== At5g53420 – CONSTANS, CO-like and TOC1 motif, Arabidopsis thaliana ==

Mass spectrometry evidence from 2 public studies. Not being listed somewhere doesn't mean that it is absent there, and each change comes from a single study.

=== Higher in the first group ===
- nitrogen starvation vs control with nitrogen, in atg5 knockout — Arabidopsis thaliana plants — 2.6-fold (n=4)
- nitrogen starvation vs control with nitrogen, in atg7 knockout — Arabidopsis thaliana plants — 79-fold (n=4)

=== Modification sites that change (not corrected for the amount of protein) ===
- S125 phosphorylation (AT5G53420): phosphate vs phosphate-starved — Arabidopsis thaliana suspension cell cultures — quantified only in starved (n=4)